# S100B, Protein S100-B, Homo sapiens [P04271]

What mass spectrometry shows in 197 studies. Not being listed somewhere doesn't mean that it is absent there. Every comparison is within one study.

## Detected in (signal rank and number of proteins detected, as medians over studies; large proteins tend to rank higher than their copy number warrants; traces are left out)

• amygdala; rank 27 of 1700 (1 study)
• trigeminal ganglion; rank 32 of 2300 (1 study)
• cerebellar cortex; rank 31 of 1500 (1 study)
• vestibular schwannoma; rank 23 of 530 (1 study)
• sensorimotor cortex; rank 63 of 3200 (1 study)
• LGG275 astrocytoma cells; rank 84 of 5300 (1 study)
• middle temporal gyrus; rank 70 of 3200 (1 study)
• medulla oblongata; rank 74 of 2900 (1 study)
• glioblastoma; rank 78 of 2900 (4 studies, 66 to 280)
• OMM2.5 cells; rank 96 of 3400 (1 study)
• articular chondrocytes; rank 180 of 7200 (1 study)
• peripheral nerve; rank 60 of 450 (1 study)
• anterior lens capsule; rank 240 of 5500 (1 study)
• brain; rank 220 of 4500 (4 studies, 130 to 300)
• diffuse intrinsic pontine glioma cells; rank 180 of 2600 (1 study)
• temporal lobe; rank 220 of 3800 (1 study)
• melanoma tumor; rank 190 of 2700 (1 study)
• high-grade glioma; rank 220 of 3500 (2 studies, 130 to 310)
• cerebellum; rank 230 of 3700 (5 studies, 24 to 1900)
• temporal cortex; rank 280 of 5300 (1 study)
• dorsolateral prefrontal cortex; rank 200 of 2800 (1 study)
• cerebral cortex; rank 300 of 5500 (5 studies, 130 to 3200)
• white matter; rank 180 of 2000 (6 studies, 25 to 1200)
• meninges; rank 230 of 3100 (1 study)
• lens; rank 140 of 880 (2 studies, 91 to 200)
• brainstem; rank 310 of 4000 (1 study)
• occipital cortex; rank 300 of 3800 (1 study)
• visceral adipose tissue; rank 280 of 2300 (3 studies, 240 to 660)
• frontal cortex; rank 350 of 3500 (6 studies, 62 to 1400)
• substantia nigra; rank 350 of 3200 (4 studies, 11 to 2100)
• WM239A cells; rank 530 of 7200 (1 study)
• aortic valve; rank 400 of 3800 (1 study)
• glioblastoma tumor; rank 380 of 3100 (1 study)
• cerebral arteries; rank 170 of 430 (1 study)
• iPSC-derived macrophages; rank 590 of 5300 (3 studies, 400 to 2700)
• parietal cortex; rank 520 of 3700 (1 study)
• brain parenchyma; rank 200 of 570 (1 study)
• patient-derived glioblastoma cells; rank 570 of 4100 (1 study)
• medulloblastoma tumor; rank 820 of 8300 (1 study)
• appendix; rank 410 of 2000 (1 study)
• glioblastoma primary cells; rank 540 of 3200 (1 study)
• subcutaneous adipose tissue; rank 540 of 3100 (4 studies, 280 to 860)
• uterosacral ligament; rank 310 of 870 (1 study)
• SK-MEL-239 cells; rank 730 of 4700 (1 study)
• MelJuSo cells; rank 950 of 6700 (1 study)
• epiretinal membrane; rank 390 of 1200 (1 study)
• hippocampus; rank 770 of 4100 (3 studies, 78 to 1200)
• prefrontal cortex; rank 490 of 1600 (3 studies, 54 to 3900)
• olfactory bulb; rank 690 of 3000 (2 studies, 520 to 860)
• breast; rank 870 of 4600 (2 studies, 830 to 900)
• dentate gyrus; rank 910 of 4900 (1 study)
• dental pulp; rank 390 of 870 (1 study)
• paraganglioma; rank 790 of 3500 (1 study)
• iris; rank 710 of 2800 (1 study)
• iPSC-derived microglia; rank 930 of 4800 (4 studies, 160 to 2300)
• mitral valve; rank 760 of 3000 (1 study)
• iPSC-derived astrocytes (Homo sapiens with JC polyomavirus); rank 1200 of 7600 (1 study)
• cerebral organoids; rank 1100 of 6100 (3 studies, 590 to 5100)
• 451Lu cells; rank 910 of 4000 (1 study)
• Purkinje cells; rank 860 of 3400 (1 study)
• microglia; rank 1300 of 7200 (1 study)
• brainstem organoids; rank 930 of 3000 (1 study)
• tumor interstitial fluid; rank 820 of 2200 (1 study)
• adrenal medulla; rank 870 of 2400 (1 study)
• medulloblastoma; rank 1600 of 7700 (2 studies, 800 to 2300)
• MD55A3 cells; rank 1600 of 7700 (1 study)
• cerebrospinal fluid; rank 570 of 1000 (5 studies, 280 to 690)
• inner annulus fibrosus; rank 580 of 970 (1 study)
• infrarenal aorta; rank 920 of 2300 (1 study)
• cartilage chondrocytes; rank 1100 of 3100 (1 study)
• SK-MEL-28 cells; rank 1700 of 7000 (2 studies, 1600 to 1700)
• premotor cortex; rank 1200 of 3700 (1 study)
• A375 cells; rank 1600 of 5500 (7 studies, 740 to 4500)
• left atrium; rank 1600 of 5300 (1 study)
• right ventricle myocardium; rank 1100 of 2600 (1 study)
• umbilical cord blood; rank 1100 of 2200 (1 study)
• skull bone marrow; rank 1500 of 4300 (1 study)
• outer annulus fibrosus; rank 920 of 1500 (1 study)
• urinary bladder; rank 1600 of 4600 (1 study)
• femoral artery; rank 1500 of 3600 (1 study)
• melanoma; rank 2100 of 7300 (3 studies, 1600 to 3200)
• skeletal muscle fibers; rank 1500 of 3200 (1 study)
• colon mucosa; rank 1700 of 4000 (2 studies, 930 to 2400)
• brown adipocytes; rank 1500 of 3100 (1 study)
• lymph node perfusate; rank 1000 of 1500 (1 study)
• NB4 cells; rank 1900 of 4900 (2 studies, 70 to 3700)
• thyroid gland; rank 1800 of 4000 (1 study)
• colon; rank 1700 of 3600 (4 studies, 560 to 3100)
• cortical organoids; rank 2000 of 4800 (1 study)
• right atrium; rank 2100 of 5200 (2 studies, 1300 to 2900)
• jejunal mucosa; rank 2300 of 6400 (1 study)
• vertebra; rank 2200 of 5700 (1 study)
• craniopharyngioma; rank 2200 of 5300 (1 study)
• colon submucosa/wall; rank 1700 of 3000 (1 study)
• colorectal tumor; rank 3200 of 10000 (1 study)
• WM-266-4 cells; rank 1600 of 2500 (1 study)
• right atrial appendage; rank 2000 of 3900 (1 study)
• left ventricle; rank 2300 of 5000 (5 studies, 1600 to 4200)
• skull; rank 2100 of 4200 (2 studies, 1700 to 2500)
• KG-1 cells; rank 2600 of 6000 (1 study)
• retina; rank 2200 of 4100 (2 studies, 770 to 3600)
• U251 cells; rank 2600 of 5400 (1 study)
• telencephalic organoids; rank 2700 of 5900 (1 study)
• A375R cells; rank 2700 of 5600 (1 study)
• temporal artery; rank 2300 of 4200 (1 study)
• myocardium; rank 1900 of 2800 (1 study)
• stratum corneum; rank 2200 of 3500 (1 study)
• skin; rank 2400 of 4200 (4 studies, 1500 to 2900)
• differentiated neural progenitor cells; rank 3100 of 5900 (1 study)
• pheochromocytoma cells; rank 2500 of 3600 (1 study)
• soleus muscle; rank 3100 of 5800 (1 study)
• pelvis; rank 3000 of 5400 (1 study)
• midbrain organoids; rank 3300 of 6300 (1 study)
• heart left ventricle; rank 3400 of 6800 (2 studies, 3200 to 3700)
• pancreas; rank 3100 of 5500 (2 studies, 2400 to 3800)
• choroid plexus organoids; rank 3400 of 6300 (1 study)
• oral squamous cell carcinoma; rank 2900 of 4600 (1 study)
• lung; rank 4300 of 9800 (2 studies, 3500 to 5000)
• cultured adipocytes; rank 3400 of 6000 (1 study)
• occipital artery; rank 2800 of 4200 (1 study)
• tonsil; rank 3100 of 5000 (1 study)
• organotypic epidermis; rank 3700 of 6700 (1 study)
• head and neck squamous cell carcinoma tumor; rank 4400 of 9200 (1 study)
• interventricular septum; rank 3500 of 5400 (1 study)
• leukemic stem/progenitor cells; rank 4500 of 7800 (1 study)
• ovarian tumor; rank 5000 of 8900 (1 study)
• SK-MEL-2 cells; rank 4300 of 6600 (1 study)
• iPSC-derived retinal pigment epithelium; rank 5000 of 7600 (1 study)
• mobilized peripheral blood CD34+ cells; rank 5300 of 8300 (1 study)

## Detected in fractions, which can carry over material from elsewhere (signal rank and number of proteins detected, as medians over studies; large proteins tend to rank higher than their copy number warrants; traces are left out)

• hippocampus, lysis buffer extract; rank 38 of 4300 (1 study)
• brain white matter, myelin; rank 61 of 4600 (1 study)
• frontal cortex, aggregate-depleted supernatant; rank 78 of 1500 (1 study)
• substantia nigra, neuromelanin granules; rank 130 of 1800 (1 study)
• prefrontal cortex, large extracellular vesicles; rank 82 of 620 (1 study)
• spinal cord, synaptoneurosomes; rank 250 of 5500 (1 study)
• hippocampus, RIPA buffer extract; rank 220 of 4200 (1 study)
• frontal cortex, high-speed pellet; rank 120 of 1100 (1 study)
• prefrontal cortex, small extracellular vesicles; rank 100 of 440 (1 study)
• frontal cortex, sarkosyl-insoluble fraction; rank 230 of 1400 (2 studies, 130 to 330)
• brain, extracellular vesicles; rank 310 of 2400 (2 studies, 240 to 380)
• spinal cord, insoluble fraction; rank 180 of 690 (1 study)
• brain, total lysate; rank 230 of 1100 (1 study)
• brain, extracellular matrix; rank 260 of 1200 (1 study)
• retina, lysis buffer extract; rank 690 of 4400 (1 study)
• retina, RIPA buffer extract; rank 980 of 4600 (1 study)
• cerebral cortex, microvessels; rank 1200 of 6100 (1 study)
• white matter, extracellular vesicles; rank 960 of 3500 (1 study)

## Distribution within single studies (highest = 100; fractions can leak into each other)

• skin cancer cell lines 100, thyroid cancer cells 17, haematopoietic and lymphoid cancer cell lines 8, central nervous system cancer cell lines 7, down to soft tissue cancer cell lines 2
• HCC1569 cells 100, BT-549 cells 54, HCC1937 cells 44, HCC1187 cells 40, down to MCF7 cells 33
• KG-1 cells 100, NB4 cells 41, U-937 cells 20, MV4-11 cells 20, down to EOL-1 cells 13
• SK-MEL-3 cells 100, G-361 cells 51, SK-MEL-1 cells 31, SH-4 cells 25, down to RPMI-7951 cells 10
• Kasumi-10 cells 100, TALL-104 cells 36, ALL-PO cells 31, MOLT-13 cells 29, down to REH cells 2
• adipocytes 100, white adipose tissue 21, stromal vascular fraction 2
• SK-MEL-2 cells 100

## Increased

• BRAF-inhibitor-resistant A375R vs parental A375, both DMSO-treated — BRAF-inhibitor-resistant human A375R melanoma cells selected with PLX4032 vs human A375 melanoma cells — 2.3-fold (n=4)
• dexamethasone (1 µM, 48 h) vs untreated — human A549 lung adenocarcinoma cells — 2.2-fold (n=4)
• c9+FTLD-TDP vs healthy control — brain tissue from human donors — 1.8-fold (n=10)
• doxycycline-induced EWSR1-FLI1 knockdown vs untreated — human CHLA-10 Ewing sarcoma cells with doxycycline-inducible EWSR1-FLI1 shRNA — 2.1-fold (n=3)
• cerebral amyloid angiopathy vs non-demented controls (Braak 0-3) — frontal cortex tissue homogenates from human donors — 1.6-fold (n=5)
• YRDC knockdown vs control knockdown, both in high threonine medium — human GSC456 glioblastoma stem cells — 1.3-fold (n=4)
• 1000 nM PTN vs untreated — human iPSC-derived microglia-like cells — 1.5-fold (n=4)
• cisplatin-resistant vs cisplatin-sensitive — human MDA-MB-231 triple-negative breast cancer cells — quantified only in cisplatin resistant (n=3)
• fragile X syndrome vs control — neurons differentiated from human pluripotent stem cells — 4.7-fold (n=4)
• day 8 vs day 0 of neuronal induction, 2D culture — human ReNcell neural stem cells differentiated into neurons — 2.2-fold (n=2)
• day 18 vs day 0 of neuronal induction, 2D culture — human ReNcell neural stem cells differentiated into neurons — 2.2-fold (n=2)
• day 90 vs day 60 — intact dorsal forebrain-enriched telencephalic organoids grown from human H9 embryonic stem cells — 1.7-fold (n=3)
• type B3 thymoma vs type A thymoma — human thymus tissue — quantified only in thymoma B3 (n=5)

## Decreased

• auranofin vs untreated control — human A375 melanoma cells — 1.9-fold (n=3)
• CR-1-31-B (10 nM, 36 h) vs DMSO — BRAF-inhibitor-resistant human A375R melanoma cells selected with PLX4032 — 1.5-fold (n=4)
• triple-negative breast tumor vs matched adjacent non-tumor tissue — surgically resected breast tissue from patients with triple-negative breast cancer — 23-fold (n=9)
• high-grade (degraded) vs low-grade (intact) cartilage from the same patients — chondrocytes freshly isolated from knee cartilage of people with osteoarthritis — 1.4-fold (n=68)
• development group (neonates and infants) vs children and adults — brain microvessels isolated from post-mortem human cortex — 3.9-fold (n=10)
• primary colorectal cancer tumour vs normal colon tissue — formalin-fixed paraffin-embedded tissue from colorectal cancer patients — 4.8-fold (n=16)
• colorectal cancer tumor vs adjacent normal tissue — colon tissue from colorectal cancer patients — 5.2-fold (n=45)
• colorectal adenocarcinoma vs matched benign colonic mucosa — colorectal adenocarcinoma tissue of colorectal cancer patients vs colonic mucosa of colorectal cancer patients — 4.8-fold (n=15)
• squamous cell carcinoma vs adenocarcinoma — early-stage non-small cell lung cancer tumours — 1.3-fold (n=32)
• 7 days after wounding vs 1 day after wounding — full-thickness skin biopsies from leg wounds of healthy older adults — 1.3-fold (n=14)
• reconditioning with whole blood vs decellularized — tissue-engineered human veins — 1.9-fold (n=15)

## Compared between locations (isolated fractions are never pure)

• primary adipocytes vs stromal vascular fraction — Homo sapiens — 61-fold higher (n=7)
• density fraction 4 (endo-lysosomal-enriched EVs) vs fraction 1 (plasma membrane-enriched EVs) — extracellular vesicles isolated by density gradient from postmortem brain tissue of individuals with Alzheimer's disease — 2.2-fold lower (n=8)
• isolated cerebral vessels vs bulk cortical tissue — cortical brain tissue of healthy adult humans — 9.2-fold lower (n=4)
• whole adipose tissue vs stromal vascular fraction — Homo sapiens — 14-fold higher (n=7)